== NCU03793 – HypA protein in Neurospora crassa [F5HHJ6] ==

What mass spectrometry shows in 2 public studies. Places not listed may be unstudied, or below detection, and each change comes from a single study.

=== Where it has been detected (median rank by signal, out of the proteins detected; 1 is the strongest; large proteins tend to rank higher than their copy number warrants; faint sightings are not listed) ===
• conidia; #1800 of 3600 (1 study)
• mycelium; #2000 of 3600 (1 study)
• cultured cells; #2300 of 3600 (1 study)